## Protein content of dark-reared wild-type C57BL/6J mouse retina at about postnatal day 37 (rows 1–284 of 1993)

Whole retinas were taken from wild-type C57BL/6J mice housed in darkness from birth, apart from dim red light for husbandry, and collected at about five weeks of age. The retina's outer layers are dominated by rod photoreceptors, whose outer segments hold the light-detecting machinery. These animals served as controls for a mouse model of retinitis pigmentosa.

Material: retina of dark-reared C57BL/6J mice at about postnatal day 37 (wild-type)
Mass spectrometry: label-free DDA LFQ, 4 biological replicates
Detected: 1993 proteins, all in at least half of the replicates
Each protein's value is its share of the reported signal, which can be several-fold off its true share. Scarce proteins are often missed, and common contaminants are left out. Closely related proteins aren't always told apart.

| symbol | description | amount (%) | found in |
| --- | --- | --- | --- |
| Hist1h2bp/H2bc4/H2bc18/… | Histone H2B type 1-P | 4.5 | 4/4 |
| Gapdh | Glyceraldehyde-3-phosphate dehydrogenase | 3.3 | 4/4 |
| Glul | Glutamine synthetase | 3.3 | 4/4 |
| Eno1 | Alpha-enolase | 2.7 | 4/4 |
| Gnb1 | Guanine nucleotide-binding protein G(I)/G(S)/G(T) subunit beta-1 | 2.1 | 4/4 |
| H2aj | Histone H2A.J | 1.8 | 4/4 |
| Sag | S-arrestin | 1.7 | 4/4 |
| Pkm | Pyruvate kinase PKM | 1.4 | 4/4 |
| Tuba1a/Tuba3a | Tubulin alpha-1A chain | 1.4 | 4/4 |
| Ldha | L-lactate dehydrogenase A chain | 1.4 | 4/4 |
| Rho | Rhodopsin | 1.3 | 4/4 |
| Actb | Actin, cytoplasmic 1 | 1.3 | 4/4 |
| Gngt1 | Guanine nucleotide-binding protein G(T) subunit gamma-T1 | 1.2 | 4/4 |
| Gnat1 | Guanine nucleotide-binding protein G(t) subunit alpha-1 | 1.2 | 4/4 |
| Aldoa | Fructose-bisphosphate aldolase A | 1 | 4/4 |
| Slc25a4 | ADP/ATP translocase 1 | 0.79 | 4/4 |
| H4c1 | Histone H4 | 0.79 | 4/4 |
| Ckb | Creatine kinase B-type | 0.78 | 4/4 |
| Ywhae | 14-3-3 protein epsilon | 0.73 | 4/4 |
| H3-3a/H3-5/H3c2/… | Histone H3.3 | 0.7 | 3/4 |
| Tubb4b | Tubulin beta-4B chain | 0.66 | 4/4 |
| Pgk1 | Phosphoglycerate kinase 1 | 0.65 | 4/4 |
| Pgam1 | Phosphoglycerate mutase 1 | 0.64 | 4/4 |
| Tpi1 | Triosephosphate isomerase | 0.63 | 4/4 |
| Tubb5 | Tubulin beta-5 chain | 0.57 | 4/4 |
| Atp1a3 | Sodium/potassium-transporting ATPase subunit alpha-3 | 0.54 | 4/4 |
| Ppia | Peptidyl-prolyl cis-trans isomerase A | 0.5 | 4/4 |
| Arrb1 | Beta-arrestin-1 | 0.5 | 4/4 |
| Atp5f1a | ATP synthase F(1) complex subunit alpha, mitochondrial | 0.5 | 4/4 |
| Eef1a1 | Elongation factor 1-alpha 1 | 0.49 | 4/4 |
| Ywhaz | 14-3-3 protein zeta/delta | 0.47 | 4/4 |
| Hnrnpa2b1 | Heterogeneous nuclear ribonucleoproteins A2/B1 | 0.43 | 4/4 |
| Calm3/Calm2/Calm1/… | Calmodulin-3 | 0.43 | 4/4 |
| Hsp90aa1 | Heat shock protein HSP 90-alpha | 0.42 | 4/4 |
| Cryab | Alpha-crystallin B chain | 0.42 | 4/4 |
| Anp32a | Acidic leucine-rich nuclear phosphoprotein 32 family member A | 0.4 | 4/4 |
| Acta1/Actc1/Acta2/… | Actin, alpha skeletal muscle | 0.4 | 4/4 |
| Tuba1b | Tubulin alpha-1B chain | 0.39 | 4/4 |
| Mdh1 | Malate dehydrogenase, cytoplasmic | 0.38 | 4/4 |
| Hspa8 | Heat shock cognate 71 kDa protein | 0.37 | 4/4 |
| Mdh2 | Malate dehydrogenase, mitochondrial | 0.37 | 4/4 |
| Atp5f1b | ATP synthase F(1) complex catalytic subunit beta, mitochondrial | 0.35 | 4/4 |
| Vim | Vimentin | 0.35 | 4/4 |
| Dpysl2 | Dihydropyrimidinase-related protein 2 | 0.34 | 4/4 |
| Slc25a3 | Solute carrier family 25 member 3 | 0.34 | 4/4 |
| Ptms | Parathymosin | 0.32 | 4/4 |
| Tkt | Transketolase | 0.31 | 4/4 |
| Vdac1 | Non-selective voltage-gated ion channel VDAC1 | 0.31 | 4/4 |
| Cryba1 | Beta-crystallin A1 | 0.3 | 3/4 |
| Got2 | Aspartate aminotransferase, mitochondrial | 0.3 | 4/4 |
| Hnrnpa3 | Heterogeneous nuclear ribonucleoprotein A3 | 0.28 | 4/4 |
| Mif | Macrophage migration inhibitory factor | 0.28 | 4/4 |
| Got1 | Aspartate aminotransferase, cytoplasmic | 0.28 | 4/4 |
| Rlbp1 | Retinaldehyde-binding protein 1 | 0.28 | 4/4 |
| Rcvrn | Recoverin | 0.28 | 4/4 |
| Psmd11 | 26S proteasome non-ATPase regulatory subunit 11 | 0.27 | 4/4 |
| Ca2 | Carbonic anhydrase 2 | 0.27 | 4/4 |
| Ncam1 | Neural cell adhesion molecule 1 | 0.26 | 4/4 |
| Vamp2 | Vesicle-associated membrane protein 2 | 0.25 | 4/4 |
| Slc25a5 | ADP/ATP translocase 2 | 0.25 | 4/4 |
| Syp | Synaptophysin | 0.25 | 4/4 |
| Pdc | Phosducin | 0.24 | 4/4 |
| Gpi | Glucose-6-phosphate isomerase | 0.24 | 4/4 |
| Hmgb1 | High mobility group protein B1 | 0.24 | 4/4 |
| Rps27a | Ubiquitin-ribosomal protein eS31 fusion protein | 0.23 | 4/4 |
| Prdx2 | Peroxiredoxin-2 | 0.23 | 4/4 |
| Tma7 | Translation machinery-associated protein 7 | 0.22 | 3/4 |
| Pde6b | Rod cGMP-specific 3',5'-cyclic phosphodiesterase subunit beta | 0.22 | 4/4 |
| Prph2 | Peripherin-2 | 0.22 | 4/4 |
| Atp1b2 | Sodium/potassium-transporting ATPase subunit beta-2 | 0.22 | 4/4 |
| Crygs | Gamma-crystallin S | 0.22 | 4/4 |
| H2az2/H2az1 | Histone H2A.V | 0.21 | 4/4 |
| Rab6a | Ras-related protein Rab-6A | 0.2 | 4/4 |
| Crybb3 | Beta-crystallin B3 | 0.2 | 3/4 |
| Prep | Prolyl endopeptidase | 0.2 | 4/4 |
| Pebp1 | Phosphatidylethanolamine-binding protein 1 | 0.2 | 4/4 |
| Eno2 | Gamma-enolase | 0.2 | 4/4 |
| Lmnb1 | Lamin-B1 | 0.19 | 4/4 |
| Dpysl3 | Dihydropyrimidinase-related protein 3 | 0.19 | 4/4 |
| Stxbp1 | Syntaxin-binding protein 1 | 0.19 | 4/4 |
| Ran | GTP-binding nuclear protein Ran | 0.19 | 4/4 |
| Rom1 | Rod outer segment membrane protein 1 | 0.18 | 4/4 |
| Rs1 | Retinoschisin | 0.18 | 4/4 |
| Crmp1 | Dihydropyrimidinase-related protein 1 | 0.18 | 4/4 |
| Rab3a | Ras-related protein Rab-3A | 0.18 | 4/4 |
| Sfpq | Splicing factor, proline- and glutamine-rich | 0.17 | 4/4 |
| Atp5pb | ATP synthase peripheral stalk subunit b, mitochondrial | 0.17 | 4/4 |
| Ywhab | 14-3-3 protein beta/alpha | 0.17 | 4/4 |
| Hnrnpk | Heterogeneous nuclear ribonucleoprotein K | 0.17 | 4/4 |
| Hnrnpd | Heterogeneous nuclear ribonucleoprotein D0 | 0.16 | 4/4 |
| Rps25 | Small ribosomal subunit protein eS25 | 0.16 | 4/4 |
| Gnao1 | Guanine nucleotide-binding protein G(o) subunit alpha | 0.16 | 4/4 |
| Bsg | Basigin | 0.16 | 4/4 |
| Srsf3 | Serine/arginine-rich splicing factor 3 | 0.16 | 4/4 |
| Syt1 | Synaptotagmin-1 | 0.16 | 4/4 |
| Sncb | Beta-synuclein | 0.15 | 4/4 |
| Hmgb2 | High mobility group protein B2 | 0.15 | 4/4 |
| Epb41l2 | Band 4.1-like protein 2 | 0.15 | 4/4 |
| Mtco2 | Cytochrome c oxidase subunit 2 | 0.15 | 4/4 |
| Crybb1 | Beta-crystallin B1 | 0.14 | 2/4 |
| Pcbp1 | Poly(rC)-binding protein 1 | 0.14 | 4/4 |
| Nsf | Vesicle-fusing ATPase | 0.14 | 4/4 |
| Taldo1 | Transaldolase | 0.14 | 4/4 |
| Basp1 | Brain acid soluble protein 1 | 0.14 | 4/4 |
| Anp32e | Acidic leucine-rich nuclear phosphoprotein 32 family member E | 0.14 | 4/4 |
| Hsp90ab1 | Heat shock protein HSP 90-beta | 0.14 | 4/4 |
| Sod1 | Superoxide dismutase [Cu-Zn] | 0.14 | 4/4 |
| Aco2 | Aconitate hydratase, mitochondrial | 0.13 | 4/4 |
| Cryba2 | Beta-crystallin A2 | 0.13 | 2/4 |
| Hnrnpu | Heterogeneous nuclear ribonucleoprotein U | 0.13 | 4/4 |
| Rbmx | RNA-binding motif protein, X chromosome | 0.13 | 4/4 |
| Hmgn2 | Non-histone chromosomal protein HMG-17 | 0.13 | 2/4 |
| Ptma | Prothymosin alpha | 0.13 | 4/4 |
| Hnrnpa1 | Heterogeneous nuclear ribonucleoprotein A1 | 0.13 | 4/4 |
| Hspd1 | 60 kDa heat shock protein, mitochondrial | 0.12 | 4/4 |
| Aldoc | Fructose-bisphosphate aldolase C | 0.12 | 4/4 |
| Cfl1 | Cofilin-1 | 0.12 | 4/4 |
| Cryba4 | Beta-crystallin A4 | 0.12 | 2/4 |
| Atp5pd | ATP synthase peripheral stalk subunit d, mitochondrial | 0.12 | 4/4 |
| Cox6c | Cytochrome c oxidase subunit 6C | 0.12 | 4/4 |
| Tubb2b | Tubulin beta-2B chain | 0.12 | 4/4 |
| Cplx4 | Complexin-4 | 0.12 | 4/4 |
| Npm1 | Nucleophosmin | 0.12 | 4/4 |
| Atp5f1d | ATP synthase F(1) complex subunit delta, mitochondrial | 0.11 | 3/4 |
| Pcbp3 | Poly(rC)-binding protein 3 | 0.11 | 4/4 |
| Atp1b1 | Sodium/potassium-transporting ATPase subunit beta-1 | 0.11 | 4/4 |
| Ndufa4 | Cytochrome c oxidase subunit NDUFA4 | 0.11 | 4/4 |
| Hnrnpl | Heterogeneous nuclear ribonucleoprotein L | 0.11 | 4/4 |
| Atp5f1c | ATP synthase F(1) complex subunit gamma, mitochondrial | 0.11 | 4/4 |
| Ncl | Nucleolin | 0.11 | 4/4 |
| Gdi1 | Rab GDP dissociation inhibitor alpha | 0.11 | 4/4 |
| Atp5me | ATP synthase F(0) complex subunit e, mitochondrial | 0.11 | 4/4 |
| Ppp3ca | Protein phosphatase 3 catalytic subunit alpha | 0.11 | 4/4 |
| H2bu2/H2bc26 | H2B.U histone 2 | 0.11 | 3/4 |
| Prdx1 | Peroxiredoxin-1 | 0.11 | 4/4 |
| Atp6v1a | V-type proton ATPase catalytic subunit A | 0.11 | 4/4 |
| Ldhb | L-lactate dehydrogenase B chain | 0.11 | 4/4 |
| Atp6v1b2 | V-type proton ATPase subunit B, brain isoform | 0.11 | 4/4 |
| Cadm1 | Cell adhesion molecule 1 | 0.11 | 4/4 |
| Atp1a1 | Sodium/potassium-transporting ATPase subunit alpha-1 | 0.1 | 4/4 |
| Ywhag | 14-3-3 protein gamma | 0.1 | 4/4 |
| Prdx6 | Peroxiredoxin-6 | 0.1 | 4/4 |
| Rdh12 | Retinol dehydrogenase 12 | 0.1 | 4/4 |
| Srsf4 | Serine/arginine-rich splicing factor 4 | 0.1 | 4/4 |
| Rtn4 | Reticulon-4 | 0.1 | 4/4 |
| Cs | Citrate synthase, mitochondrial | 0.1 | 4/4 |
| Clta | Clathrin light chain | 0.1 | 4/4 |
| Rbp3 | Retinol-binding protein 3 | 0.1 | 4/4 |
| Hnrnpab | Heterogeneous nuclear ribonucleoprotein A/B | 0.1 | 4/4 |
| Cltc | Clathrin heavy chain 1 | 0.1 | 4/4 |
| Vdac2 | Non-selective voltage-gated ion channel VDAC2 | 0.1 | 4/4 |
| Ddx5 | Probable ATP-dependent RNA helicase DDX5 | 0.099 | 4/4 |
| Crygc | Gamma-crystallin C | 0.099 | 2/4 |
| Srsf1 | Serine/arginine-rich splicing factor 1 | 0.098 | 4/4 |
| Ywhaq | 14-3-3 protein theta | 0.097 | 4/4 |
| Cycs | Cytochrome c, somatic | 0.097 | 4/4 |
| Atp5po | ATP synthase peripheral stalk subunit OSCP, mitochondrial | 0.096 | 4/4 |
| Mgarp | Protein MGARP | 0.096 | 4/4 |
| Cox4i1 | Cytochrome c oxidase subunit 4 isoform 1, mitochondrial | 0.096 | 4/4 |
| Gpm6a | Neuronal membrane glycoprotein M6-a | 0.096 | 4/4 |
| Hdgf | Hepatoma-derived growth factor | 0.095 | 4/4 |
| Hk1 | Hexokinase-1 | 0.093 | 4/4 |
| Uqcrc2 | Cytochrome b-c1 complex subunit 2, mitochondrial | 0.09 | 4/4 |
| Idh3a | Isocitrate dehydrogenase [NAD] subunit alpha, mitochondrial | 0.09 | 4/4 |
| Vcp | Transitional endoplasmic reticulum ATPase | 0.089 | 4/4 |
| Cox7a2 | Cytochrome c oxidase subunit 7A2, mitochondrial | 0.089 | 4/4 |
| H1-2 | Histone H1.2 | 0.089 | 4/4 |
| Park7 | Parkinson disease protein 7 homolog | 0.089 | 4/4 |
| Cox5b | Cytochrome c oxidase subunit 5B, mitochondrial | 0.088 | 4/4 |
| Calr | Calreticulin | 0.088 | 4/4 |
| Gnb3 | Guanine nucleotide-binding protein G(I)/G(S)/G(T) subunit beta-3 | 0.087 | 4/4 |
| Atp6v1e1 | V-type proton ATPase subunit E 1 | 0.087 | 4/4 |
| Pacsin1 | Protein kinase C and casein kinase substrate in neurons protein 1 | 0.087 | 4/4 |
| Uchl1 | Ubiquitin carboxyl-terminal hydrolase isozyme L1 | 0.086 | 4/4 |
| Uba1 | Ubiquitin-like modifier-activating enzyme 1 | 0.085 | 4/4 |
| Fus | RNA-binding protein FUS | 0.085 | 4/4 |
| Marcks | Myristoylated alanine-rich C-kinase substrate | 0.084 | 4/4 |
| Stx3 | Syntaxin-3 | 0.084 | 4/4 |
| Gstp1/Gstp2 | Glutathione S-transferase P 1 | 0.084 | 4/4 |
| Hnrnpm | Heterogeneous nuclear ribonucleoprotein M | 0.084 | 4/4 |
| Atp5mf | ATP synthase F(0) complex subunit f, mitochondrial | 0.083 | 4/4 |
| Dbi | Acyl-CoA-binding protein | 0.081 | 4/4 |
| Stx1b | Syntaxin-1B | 0.081 | 4/4 |
| Snap25 | Synaptosomal-associated protein 25 | 0.081 | 4/4 |
| Dnm2 | Dynamin-2 | 0.081 | 4/4 |
| Glo1 | Lactoylglutathione lyase | 0.08 | 4/4 |
| Ckmt1 | Creatine kinase U-type, mitochondrial | 0.08 | 4/4 |
| Cotl1 | Coactosin-like protein | 0.079 | 4/4 |
| Slc12a5 | Solute carrier family 12 member 5 | 0.078 | 4/4 |
| Dnm1 | Dynamin-1 | 0.078 | 4/4 |
| Abca8b | ABC-type organic anion transporter ABCA8B | 0.078 | 4/4 |
| Guk1 | Guanylate kinase | 0.077 | 4/4 |
| Hnrnph1 | Heterogeneous nuclear ribonucleoprotein H | 0.077 | 4/4 |
| Uqcrc1 | Cytochrome b-c1 complex subunit 1, mitochondrial | 0.076 | 4/4 |
| Txn | Thioredoxin | 0.076 | 3/4 |
| Erh | Enhancer of rudimentary homolog | 0.076 | 4/4 |
| Set | Protein SET | 0.075 | 4/4 |
| Synpr | Synaptoporin | 0.074 | 4/4 |
| Hspe1 | 10 kDa heat shock protein, mitochondrial | 0.073 | 4/4 |
| Ddah1 | N(G),N(G)-dimethylarginine dimethylaminohydrolase 1 | 0.073 | 4/4 |
| Psip1 | PC4 and SFRS1-interacting protein | 0.072 | 4/4 |
| Impdh1 | Inosine-5'-monophosphate dehydrogenase 1 | 0.072 | 4/4 |
| Slc6a11 | Sodium- and chloride-dependent GABA transporter 3 | 0.071 | 4/4 |
| Grk1 | Rhodopsin kinase GRK1 | 0.071 | 4/4 |
| Pfkp | ATP-dependent 6-phosphofructokinase, platelet type | 0.071 | 4/4 |
| Fam169a | Soluble lamin-associated protein of 75 kDa | 0.07 | 4/4 |
| Arf5 | ADP-ribosylation factor 5 | 0.07 | 4/4 |
| Lmnb2 | Lamin-B2 | 0.069 | 4/4 |
| Macroh2a2 | Core histone macro-H2A.2 | 0.069 | 4/4 |
| Crygb | Gamma-crystallin B | 0.069 | 3/4 |
| Sod2 | Superoxide dismutase [Mn], mitochondrial | 0.068 | 4/4 |
| Canx | Calnexin | 0.068 | 4/4 |
| Sptan1 | Spectrin alpha chain, non-erythrocytic 1 | 0.067 | 4/4 |
| Hspa1a | Heat shock 70 kDa protein 1A | 0.067 | 4/4 |
| Tardbp | TAR DNA-binding protein 43 | 0.067 | 4/4 |
| Slc16a1 | Monocarboxylate transporter 1 | 0.067 | 4/4 |
| Arf1/Arf3 | ADP-ribosylation factor 1 | 0.067 | 4/4 |
| Tuba4a | Tubulin alpha-4A chain | 0.067 | 4/4 |
| Pcp4 | Calmodulin regulator protein PCP4 | 0.066 | 3/4 |
| Rab1a | Ras-related protein Rab-1A | 0.066 | 4/4 |
| Calb2 | Calretinin | 0.066 | 4/4 |
| Syngr1 | Synaptogyrin-1 | 0.065 | 4/4 |
| Atp5pf | ATP synthase peripheral stalk subunit F6, mitochondrial | 0.065 | 4/4 |
| Pde6a | Rod cGMP-specific 3',5'-cyclic phosphodiesterase subunit alpha | 0.065 | 4/4 |
| Rtn3 | Reticulon-3 | 0.065 | 4/4 |
| Hnrnpa0 | Heterogeneous nuclear ribonucleoprotein A0 | 0.064 | 4/4 |
| Cox6b1 | Cytochrome c oxidase subunit 6B1 | 0.064 | 4/4 |
| Cryge | Gamma-crystallin E | 0.064 | 4/4 |
| Dlg2 | Disks large homolog 2 | 0.064 | 4/4 |
| Hprt1 | Hypoxanthine-guanine phosphoribosyltransferase | 0.064 | 4/4 |
| Add2 | Beta-adducin | 0.064 | 4/4 |
| Gstm1 | Glutathione S-transferase Mu 1 | 0.064 | 4/4 |
| Sv2a | Synaptic vesicle glycoprotein 2A | 0.063 | 4/4 |
| Serpina1d | Alpha-1-antitrypsin 1-4 | 0.063 | 3/4 |
| Vdac3 | Non-selective voltage-gated ion channel VDAC3 | 0.063 | 4/4 |
| Slc2a1 | Solute carrier family 2, facilitated glucose transporter member 1 | 0.063 | 4/4 |
| Ahcy | Adenosylhomocysteinase | 0.061 | 4/4 |
| Matr3 | Matrin-3 | 0.061 | 4/4 |
| Sub1 | Activated RNA polymerase II transcriptional coactivator p15 | 0.061 | 4/4 |
| Cplx3 | Complexin-3 | 0.06 | 4/4 |
| Anxa5 | Annexin A5 | 0.06 | 4/4 |
| Map4 | Microtubule-associated protein 4 | 0.059 | 4/4 |
| Prdx5 | Peroxiredoxin-5, mitochondrial | 0.059 | 4/4 |
| Thy1 | Thy-1 membrane glycoprotein | 0.059 | 4/4 |
| Hmga1 | High mobility group protein HMG-I/HMG-Y | 0.059 | 4/4 |
| Hnrnpc | Heterogeneous nuclear ribonucleoproteins C1/C2 | 0.059 | 4/4 |
| Ywhah | 14-3-3 protein eta | 0.058 | 4/4 |
| Crym | Ketimine reductase mu-crystallin | 0.057 | 4/4 |
| Ube2n | Ubiquitin-conjugating enzyme E2 N | 0.057 | 4/4 |
| Hdgfl3 | Hepatoma-derived growth factor-related protein 3 | 0.057 | 4/4 |
| Ppa1 | Inorganic pyrophosphatase | 0.057 | 4/4 |
| Ddx39b | Spliceosome RNA helicase Ddx39b | 0.057 | 4/4 |
| Atp6v0a1 | V-type proton ATPase 116 kDa subunit a 1 | 0.057 | 4/4 |
| Slc6a1 | Sodium- and chloride-dependent GABA transporter 1 | 0.056 | 4/4 |
| Eif4a2 | Eukaryotic initiation factor 4A-II | 0.056 | 4/4 |
| Sumo2 | Small ubiquitin-related modifier 2 | 0.056 | 4/4 |
| Dstn | Destrin | 0.056 | 4/4 |
| Srsf2 | Serine/arginine-rich splicing factor 2 | 0.056 | 4/4 |
| Pdia3 | Protein disulfide-isomerase A3 | 0.056 | 4/4 |
| Nono | Non-POU domain-containing octamer-binding protein | 0.056 | 4/4 |
| Eef2 | Elongation factor 2 | 0.055 | 4/4 |
| Pfkl | ATP-dependent 6-phosphofructokinase, liver type | 0.055 | 4/4 |
| Snrpd2 | Small nuclear ribonucleoprotein Sm D2 | 0.054 | 4/4 |
| Dlat | Dihydrolipoyllysine-residue acetyltransferase component of pyruvate dehydrogenase complex, mitochondrial | 0.054 | 4/4 |
| Ctbp2 | C-terminal-binding protein 2 | 0.054 | 4/4 |
| Map2 | Microtubule-associated protein 2 | 0.054 | 4/4 |
| Elavl1 | ELAV-like protein 1 | 0.053 | 4/4 |
| Ppp2r1a | Serine/threonine-protein phosphatase 2A 65 kDa regulatory subunit A alpha isoform | 0.053 | 4/4 |
| Pea15 | Astrocytic phosphoprotein PEA-15 | 0.053 | 4/4 |
| Dld | Dihydrolipoyl dehydrogenase, mitochondrial | 0.052 | 4/4 |
| Ddah2 | Putative hydrolase DDAH2 | 0.052 | 4/4 |
| Sh3gl2 | Endophilin-A1 | 0.052 | 4/4 |
| Rpsa | Small ribosomal subunit protein uS2 | 0.052 | 4/4 |
| Slc1a3 | Excitatory amino acid transporter 1 | 0.052 | 4/4 |
| Uqcrfs1 | Cytochrome b-c1 complex subunit Rieske, mitochondrial | 0.052 | 4/4 |
| Agpat3 | 1-acyl-sn-glycerol-3-phosphate acyltransferase gamma | 0.051 | 4/4 |
| Hsp90b1 | Endoplasmin | 0.051 | 4/4 |
| Pura | Transcriptional activator protein Pur-alpha | 0.051 | 4/4 |
| Pfkm | ATP-dependent 6-phosphofructokinase, muscle type | 0.05 | 4/4 |
| Cisd1 | CDGSH iron-sulfur domain-containing protein 1 | 0.05 | 4/4 |
| Mapt | Microtubule-associated protein tau | 0.05 | 4/4 |
| Nptn | Neuroplastin | 0.05 | 4/4 |
| Cadm2 | Cell adhesion molecule 2 | 0.049 | 4/4 |
| Ptges3 | Prostaglandin E synthase 3 | 0.049 | 4/4 |

Rod phototransduction proteins such as rhodopsin, S-arrestin, the transducin subunits Gnat1 and Gngt1, and Gnb1 rank high, alongside glycolytic enzymes (Gapdh, enolase, pyruvate kinase, lactate dehydrogenase), which fits the strongly glycolytic metabolism of the retina. Glutamine synthetase, a Müller glia marker, is also abundant. Hemoglobin and albumin come from blood held in the tissue.